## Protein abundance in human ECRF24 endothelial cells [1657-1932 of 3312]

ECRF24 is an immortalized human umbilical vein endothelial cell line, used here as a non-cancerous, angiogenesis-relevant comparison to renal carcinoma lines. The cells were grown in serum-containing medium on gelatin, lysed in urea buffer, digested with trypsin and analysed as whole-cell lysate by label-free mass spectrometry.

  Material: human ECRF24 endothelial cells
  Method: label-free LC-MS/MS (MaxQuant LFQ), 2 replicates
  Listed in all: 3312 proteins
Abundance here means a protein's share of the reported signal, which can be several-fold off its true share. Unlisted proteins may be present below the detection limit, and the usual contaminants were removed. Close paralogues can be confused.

5'-3' exonuclease PLD3 (PLD3): 38 ppm; Treacle protein (TCOF1): 38 ppm; CDGSH iron-sulfur domain-containing protein 1 (CISD1): 38 ppm, seen in 1 of 2; cAMP-dependent protein kinase catalytic subunit beta (PRKACB): 37 ppm; 60S ribosomal export protein NMD3 (NMD3): 37 ppm; Transformer-2 protein homolog alpha (TRA2A): 37 ppm; DnaJ homolog subfamily C member 10 (DNAJC10): 37 ppm; Transcriptional regulator ERG (ERG): 37 ppm; Replication factor C subunit 4 (RFC4): 37 ppm; Fructose-2,6-bisphosphatase TIGAR (TIGAR): 37 ppm; Protein LSM12 (LSM12): 37 ppm; Nuclear pore complex protein Nup88 (NUP88): 37 ppm; Rab3 GTPase-activating protein catalytic subunit (RAB3GAP1): 37 ppm; Signal transducing adapter molecule 1 (STAM): 37 ppm; Putative protein-lysine deacylase ABHD14B (ABHD14B): 37 ppm; Inositol-3-phosphate synthase 1 (ISYNA1): 37 ppm; Receptor expression-enhancing protein 5 (REEP5): 37 ppm; CCR4-NOT transcription complex subunit 1 (CNOT1): 37 ppm; Perilipin-2 (PLIN2): 37 ppm; Ribosome biogenesis regulatory protein homolog (RRS1): 37 ppm; Ras suppressor protein 1 (RSU1): 37 ppm.
Very-long-chain 3-oxoacyl-CoA reductase (HSD17B12): 36 ppm; Cytoplasmic dynein 1 light intermediate chain 2 (DYNC1LI2): 36 ppm; Signal peptidase complex catalytic subunit SEC11A (SEC11A): 36 ppm; Surfeit locus protein 6 (SURF6): 36 ppm; Zinc finger protein-like 1 (ZFPL1): 36 ppm; Serpin B8 (SERPINB8): 36 ppm; Actin filament-associated protein 1 (AFAP1/AFAP1L1): 36 ppm; MKI67 FHA domain-interacting nucleolar phosphoprotein (NIFK): 36 ppm; Glycerol-3-phosphate dehydrogenase, mitochondrial (GPD2): 36 ppm; Lysosomal alpha-glucosidase (GAA): 36 ppm, seen in 1 of 2; DDB1- and CUL4-associated factor 13 (DCAF13): 36 ppm, seen in 1 of 2; Protein HGH1 homolog (HGH1): 36 ppm; NHL repeat-containing protein 2 (NHLRC2): 36 ppm; Serine/threonine-protein phosphatase CPPED1 (CPPED1): 36 ppm; General transcription factor 3C polypeptide 4 (GTF3C4): 36 ppm; Attractin (ATRN): 36 ppm, seen in 1 of 2; Neuronal cell adhesion molecule (NRCAM): 35 ppm; Exosome complex component RRP42 (EXOSC7): 35 ppm; Transcription factor p65 (RELA): 35 ppm; Serine/arginine-rich splicing factor 10 (SRSF10/SRSF12): 35 ppm; Lysyl oxidase homolog 2 (LOXL2): 35 ppm.
THUMP domain-containing protein 1 (THUMPD1): 35 ppm; Polymerase delta-interacting protein 2 (POLDIP2): 35 ppm; NADH dehydrogenase [ubiquinone] 1 alpha subcomplex subunit 8 (NDUFA8): 35 ppm, seen in 1 of 2; NPC intracellular cholesterol transporter 1 (NPC1): 35 ppm; Echinoderm microtubule-associated protein-like 4 (EML4): 35 ppm, seen in 1 of 2; Transportin-3 (TNPO3): 34 ppm; Protein BUD31 homolog (BUD31): 34 ppm; Chaperone Ric-8A (RIC8A/RIC8B): 34 ppm; Tyrosine-protein kinase CSK (CSK/MATK): 34 ppm; Synaptopodin (SYNPO): 34 ppm; Glycylpeptide N-tetradecanoyltransferase 2 (NMT2): 34 ppm, seen in 1 of 2; NADH dehydrogenase [ubiquinone] 1 alpha subcomplex subunit 9, mitochondrial (NDUFA9): 34 ppm; E3 ubiquitin-protein ligase RBX1 (RBX1): 34 ppm; AP-3 complex subunit delta-1 (AP3D1): 34 ppm; Tubulin-specific chaperone E (TBCE): 34 ppm; Gamma-soluble NSF attachment protein (NAPG): 34 ppm; NADH dehydrogenase [ubiquinone] iron-sulfur protein 6, mitochondrial (NDUFS6): 34 ppm; Phostensin (PPP1R18): 34 ppm; Plasminogen activator inhibitor 2 (SERPINB2): 34 ppm, seen in 1 of 2; Dysferlin (DYSF): 34 ppm, seen in 1 of 2; SHC-transforming protein 1 (SHC1/SHC2): 34 ppm.
Protein ZNRD2 (ZNRD2): 34 ppm; Replication termination factor 2 (RTF2): 34 ppm; SWI/SNF-related matrix-associated actin-dependent regulator of chromatin subfamily E member 1 (SMARCE1): 34 ppm; Programmed cell death protein 10 (PDCD10): 34 ppm; AP-1 complex subunit beta-1 (AP1B1): 34 ppm; Very-long-chain (3R)-3-hydroxyacyl-CoA dehydratase 3 (HACD3): 33 ppm; Trafficking protein particle complex subunit 3 (TRAPPC3): 33 ppm; Rab3 GTPase-activating protein non-catalytic subunit (RAB3GAP2): 33 ppm; Neurolysin, mitochondrial (NLN): 33 ppm; E3 ubiquitin-protein ligase TRIM47 (TRIM47): 33 ppm; Large ribosomal subunit protein mL46 (MRPL46): 33 ppm; Adipose-secreted signaling protein (ADISSP): 33 ppm; Ubiquitin carboxyl-terminal hydrolase 10 (USP10): 33 ppm; Chromatin target of PRMT1 protein (CHTOP): 33 ppm; Beta-centractin (ACTR1B): 33 ppm; Proteasome assembly chaperone 2 (PSMG2): 33 ppm; Malectin (MLEC): 33 ppm; Protein NDRG4 (NDRG4): 33 ppm, seen in 1 of 2; Translation initiation factor eIF2B subunit beta (EIF2B2): 33 ppm; CD2-associated protein (CD2AP): 33 ppm; 5'-nucleotidase domain-containing protein 1 (NT5DC1): 33 ppm.
NPC intracellular cholesterol transporter 2 (NPC2): 32 ppm, seen in 1 of 2; Retinol dehydrogenase 11 (RDH11): 32 ppm; Ubiquitin-like-conjugating enzyme ATG3 (ATG3): 32 ppm; Ragulator complex protein LAMTOR1 (LAMTOR1): 32 ppm; Telomerase RNA component interacting RNase (TRIR): 32 ppm; UDP-glucose 4-epimerase (GALE): 32 ppm; Pyrroline-5-carboxylate reductase 3 (PYCR3): 32 ppm; Leucine-rich alpha-2-glycoprotein (LRG1): 32 ppm, seen in 1 of 2; Urokinase-type plasminogen activator (PLAU): 32 ppm; Retinoic acid-induced protein 3 (GPRC5A): 32 ppm; KIF-binding protein (KIFBP): 32 ppm; Fibulin-1 (FBLN1): 32 ppm, seen in 1 of 2; Protein disulfide-isomerase TMX3 (TMX3): 32 ppm; Translation initiation factor eIF2B subunit gamma (EIF2B3): 32 ppm; Splicing factor 45 (RBM17): 32 ppm; U4/U6 small nuclear ribonucleoprotein Prp31 (PRPF31): 32 ppm; tRNA methyltransferase 10 homolog C (TRMT10C): 32 ppm; Cleavage and polyadenylation specificity factor subunit 3 (CPSF3): 32 ppm; WD repeat-containing protein 75 (WDR75): 32 ppm; Tetraspanin-6 (TSPAN6): 32 ppm; Translational activator of cytochrome c oxidase 1 (TACO1): 32 ppm.
Cytochrome c oxidase subunit 6A1, mitochondrial (COX6A1): 32 ppm, seen in 1 of 2; C4b-binding protein beta chain (C4BPB): 32 ppm, seen in 1 of 2; Splicing factor 3B subunit 4 (SF3B4): 32 ppm, seen in 1 of 2; THO complex subunit 3 (THOC3): 32 ppm; Ubiquitin-like modifier-activating enzyme 5 (UBA5): 32 ppm; Zinc finger Ran-binding domain-containing protein 2 (ZRANB2): 32 ppm; NudC domain-containing protein 2 (NUDCD2): 32 ppm; Protein phosphatase 1F (PPM1F): 32 ppm, seen in 1 of 2; Deoxyribose-phosphate aldolase (DERA): 32 ppm; Pyruvate dehydrogenase phosphatase regulatory subunit, mitochondrial (PDPR): 32 ppm; Protein S100-A13 (S100A13): 32 ppm, seen in 1 of 2; Histone deacetylase 1 (HDAC1): 32 ppm, seen in 1 of 2; Lysosome membrane protein 2 (SCARB2): 31 ppm; Golgi-specific brefeldin A-resistance guanine nucleotide exchange factor 1 (GBF1): 31 ppm; Selenide, water dikinase 1 (SEPHS1): 31 ppm; Nucleobindin-2 (NUCB2): 31 ppm; Mitochondrial import inner membrane translocase subunit Tim9 (TIMM9): 31 ppm; Thymosin beta-15B (TMSB15B/TMSB15A): 31 ppm; Nucleolar protein 11 (NOL11): 31 ppm; E3 ubiquitin-protein ligase Itchy homolog (ITCH/WWP1/WWP2): 31 ppm; Integrin alpha-2 (ITGA2): 31 ppm.
Histone H1.4 (H1-4): 31 ppm, seen in 1 of 2; Tripeptidyl-peptidase 1 (TPP1): 31 ppm, seen in 1 of 2; Heat shock factor-binding protein 1 (HSBP1): 31 ppm; Matrix-remodeling-associated protein 7 (MXRA7): 31 ppm; Cobalamin trafficking protein CblD (MMADHC): 31 ppm, seen in 1 of 2; RNA-binding motif, single-stranded-interacting protein 1 (RBMS1/RBMS3): 31 ppm; Pre-mRNA 3'-end-processing factor FIP1 (FIP1L1): 31 ppm; CWF19-like protein 1 (CWF19L1): 31 ppm, seen in 1 of 2; Calcium uniporter protein, mitochondrial (MCU): 30 ppm; RelA-associated inhibitor (PPP1R13L): 30 ppm; WD repeat-containing protein 3 (WDR3): 30 ppm; Nucleoredoxin (NXN): 30 ppm; Mitochondrial inner membrane m-AAA protease component AFG3L2 (AFG3L2): 30 ppm; NADH dehydrogenase [ubiquinone] iron-sulfur protein 2, mitochondrial (NDUFS2): 30 ppm; Coagulation factor XIII B chain (F13B): 30 ppm, seen in 1 of 2; Cytochrome c oxidase assembly factor 7 (COA7): 30 ppm; Mothers against decapentaplegic homolog 3 (SMAD3/SMAD9): 30 ppm; Aldehyde dehydrogenase X, mitochondrial (ALDH1B1): 30 ppm; PITH domain-containing protein 1 (PITHD1): 30 ppm; Intercellular adhesion molecule 2 (ICAM2): 30 ppm, seen in 1 of 2; Microfibrillar-associated protein 1 (MFAP1): 30 ppm.
Pyridoxal kinase (PDXK): 30 ppm, seen in 1 of 2; Dual specificity protein phosphatase 12 (DUSP12): 30 ppm; Importin-4 (IPO4): 30 ppm; ATP-dependent RNA helicase DHX30 (DHX30): 30 ppm; Mitochondrial import inner membrane translocase subunit Tim8 B (TIMM8B): 30 ppm; Unconventional myosin-Va (MYO5A): 30 ppm; Dipeptidyl peptidase 9 (DPP9): 30 ppm; D-aminoacyl-tRNA deacylase 1 (DTD1): 30 ppm; Transcriptional repressor p66-alpha (GATAD2A): 30 ppm, seen in 1 of 2; Serine hydroxymethyltransferase, cytosolic (SHMT1): 30 ppm, seen in 1 of 2; Vacuolar protein sorting-associated protein 28 homolog (VPS28): 30 ppm; Complement C1q subcomponent subunit A (C1QA): 30 ppm, seen in 1 of 2; Lysosomal acid glucosylceramidase (GBA1): 30 ppm; Thymocyte nuclear protein 1 (THYN1): 30 ppm; Fermitin family homolog 2 (FERMT2): 30 ppm; Transmembrane protein 59 (TMEM59): 29 ppm, seen in 1 of 2; AMP deaminase 2 (AMPD2): 29 ppm; ADP-ribosylation factor-like protein 3 (ARL3): 29 ppm; Corticosteroid-binding globulin (SERPINA6): 29 ppm, seen in 1 of 2; TP53-binding protein 1 (TP53BP1): 29 ppm; GDP-L-fucose synthase (GFUS): 29 ppm.
Nucleolar protein 6 (NOL6): 29 ppm, seen in 1 of 2; V-type proton ATPase subunit G 1 (ATP6V1G1/ATP6V1G2): 29 ppm; Large ribosomal subunit protein mL37 (MRPL37): 29 ppm; Nucleoporin NUP35 (NUP35): 29 ppm; Peptidyl-prolyl cis-trans isomerase D (PPID): 29 ppm, seen in 1 of 2; L-aminoadipate-semialdehyde dehydrogenase-phosphopantetheinyl transferase (AASDHPPT): 29 ppm; FK506-binding protein 15 (FKBP15): 29 ppm; Protein transport protein Sec24D (SEC24D): 29 ppm; Protein tyrosine phosphatase type IVA 2 (PTP4A2): 29 ppm; E3 ubiquitin-protein ligase RNF149 (RNF149): 28 ppm; Ficolin-3 (FCN3): 28 ppm, seen in 1 of 2; PRKC apoptosis WT1 regulator protein (PAWR): 28 ppm; Importin subunit alpha-7 (KPNA6/KPNA5): 28 ppm; Mitochondrial import inner membrane translocase subunit Tim8 A (TIMM8A): 28 ppm, seen in 1 of 2; Pre-mRNA-splicing factor RBM22 (RBM22): 28 ppm; V-type proton ATPase subunit E 1 (ATP6V1E1/ATP6V1E2): 28 ppm; Large neutral amino acids transporter small subunit 1 (SLC7A5/SLC7A7): 28 ppm; Ubiquilin-1 (UBQLN1): 28 ppm, seen in 1 of 2; Actin-binding protein WASF2 (WASF2): 28 ppm; Exosome complex component MTR3 (EXOSC6): 28 ppm; Ubiquitin-conjugating enzyme E2 Z (UBE2Z): 28 ppm.
Carnitine O-palmitoyltransferase 1, liver isoform (CPT1A): 28 ppm; CD151 antigen (CD151): 28 ppm, seen in 1 of 2; Cell cycle progression protein 1 (CCPG1): 28 ppm, seen in 1 of 2; CB1 cannabinoid receptor-interacting protein 1 (CNRIP1): 28 ppm; Dynamin-like GTPase OPA1, mitochondrial (OPA1): 28 ppm; Raftlin (RFTN1): 28 ppm; Phosphoribosyl pyrophosphate synthase-associated protein 2 (PRPSAP2): 28 ppm; Pyrroline-5-carboxylate reductase 1, mitochondrial (PYCR1): 28 ppm, seen in 1 of 2; Cilia- and flagella-associated protein 20 (CFAP20): 28 ppm; Brefeldin A-inhibited guanine nucleotide-exchange protein 1 (ARFGEF1): 28 ppm; Microtubule-associated protein 1S (MAP1S): 28 ppm; COUP transcription factor 2 (NR2F2/NR2F1): 28 ppm; Acyl-protein thioesterase 2 (LYPLA2): 28 ppm, seen in 1 of 2; Monocarboxylate transporter 4 (SLC16A3): 28 ppm; Prolyl endopeptidase (PREP): 27 ppm; Cleavage stimulation factor subunit 2 tau variant (CSTF2T): 27 ppm; Ribosomal protein eS27-like (RPS27L): 27 ppm, seen in 1 of 2; Ribosomal protein uL30-like (RPL7L1): 27 ppm; UDP-N-acetylglucosamine--peptide N-acetylglucosaminyltransferase 110 kDa subunit (OGT): 27 ppm; Small ribosomal subunit protein uS7m (MRPS7): 27 ppm; COP9 signalosome complex subunit 8 (COPS8): 27 ppm.
Polynucleotide 5'-hydroxyl-kinase NOL9 (NOL9): 27 ppm; Focal adhesion kinase 1 (PTK2/PTK2B): 27 ppm; Putative hydrolase DDAH2 (DDAH2): 27 ppm; c-Myc-binding protein (MYCBP): 27 ppm; Transmembrane 9 superfamily member 2 (TM9SF2): 27 ppm; Glycogen synthase kinase-3 beta (GSK3B): 27 ppm; Serine/threonine-protein phosphatase PP1-gamma catalytic subunit (PPP1CC): 27 ppm; Ester hydrolase C11orf54 (C11orf54): 27 ppm; Constitutive coactivator of PPAR-gamma-like protein 1 (FAM120A/FAM120C/FAM120A2P): 27 ppm; Phosphoribosyl pyrophosphate synthase-associated protein 1 (PRPSAP1): 27 ppm; Methionine synthase (MTR): 27 ppm; Deubiquitinase OTUD6B (OTUD6B): 27 ppm; Regulator of microtubule dynamics protein 1 (RMDN1): 27 ppm; Cytochrome c oxidase assembly protein COX20, mitochondrial (COX20): 27 ppm; Double-strand break repair protein MRE11 (MRE11): 27 ppm; Mixed lineage kinase domain-like protein (MLKL): 27 ppm; Mitochondrial fission factor (MFF): 27 ppm; Coagulation factor XII (F12): 27 ppm, seen in 1 of 2; WD repeat-containing protein 18 (WDR18): 27 ppm; E3 ubiquitin-protein ligase RNF213 (RNF213): 26 ppm, seen in 1 of 2; Proteasome activator complex subunit 2 (PSME2): 26 ppm, seen in 1 of 2.
Cleavage stimulation factor subunit 2 (CSTF2): 26 ppm; Prenylcysteine oxidase 1 (PCYOX1): 26 ppm; DnaJ homolog subfamily C member 2 (DNAJC2): 26 ppm; BRO1 domain-containing protein BROX (BROX): 26 ppm; Syntaxin-binding protein 3 (STXBP3): 26 ppm; Leupaxin (LPXN): 26 ppm; U3 small nucleolar RNA-associated protein 15 homolog (UTP15): 26 ppm; U3 small nucleolar RNA-associated protein 4 homolog (UTP4): 26 ppm; FAS-associated factor 2 (FAF2): 26 ppm; Dihydrofolate reductase (DHFR/DHFR2): 26 ppm, seen in 1 of 2; Plexin-D1 (PLXND1): 26 ppm; Protein FAM136A (FAM136A): 26 ppm; Interstitial collagenase (MMP1): 26 ppm, seen in 1 of 2; Peptidyl-prolyl cis-trans isomerase NIMA-interacting 4 (PIN4): 26 ppm; Protein MEMO1 (MEMO1): 26 ppm, seen in 1 of 2; Glia maturation factor beta (GMFB): 26 ppm; Caveolae-associated protein 3 (CAVIN3): 26 ppm, seen in 1 of 2; Heat shock 70 kDa protein 14 (HSPA14): 25 ppm; Ubiquitin-conjugating enzyme E2 H (UBE2H): 25 ppm; Pituitary tumor-transforming gene 1 protein-interacting protein (PTTG1IP): 25 ppm; WD repeat-containing protein 36 (WDR36): 25 ppm, seen in 1 of 2.
Hydroxyacylglutathione hydrolase, mitochondrial (HAGH): 25 ppm; Caspase-3 (CASP3): 25 ppm; Guanylate kinase (GUK1): 25 ppm; Protein transport protein Sec24A (SEC24A): 25 ppm; N-terminal kinase-like protein (SCYL1): 25 ppm; Unconventional myosin-Ib (MYO1B/MYO1A): 25 ppm, seen in 1 of 2; Serine/threonine-protein phosphatase 4 catalytic subunit (PPP4C): 25 ppm; UV excision repair protein RAD23 homolog A (RAD23A): 25 ppm; U3 small nucleolar RNA-interacting protein 2 (RRP9): 25 ppm, seen in 1 of 2; Transmembrane emp24 domain-containing protein 2 (TMED2): 25 ppm; Gamma-enolase (ENO2): 25 ppm, seen in 1 of 2; NADH dehydrogenase [ubiquinone] 1 alpha subcomplex subunit 13 (NDUFA13): 25 ppm; Serine/threonine-protein kinase N1 (PKN1): 25 ppm; Leucine carboxyl methyltransferase 1 (LCMT1): 25 ppm, seen in 1 of 2; Rho guanine nucleotide exchange factor 2 (ARHGEF2): 25 ppm; Bis(5'-nucleosyl)-tetraphosphatase [asymmetrical] (NUDT2): 25 ppm; DNA-directed RNA polymerase I subunit RPA34 (POLR1G): 25 ppm; Exosome complex component RRP41 (EXOSC4): 24 ppm; HLA class I histocompatibility antigen, B alpha chain (HLA-B): 24 ppm, seen in 1 of 2; Protein LSM14 homolog A (LSM14A): 24 ppm; Cytosolic purine 5'-nucleotidase (NT5C2): 24 ppm.
Charged multivesicular body protein 2b (CHMP2B): 24 ppm; Zinc finger protein ZPR1 (ZPR1): 24 ppm; Nuclear pore glycoprotein p62 (NUP62): 24 ppm.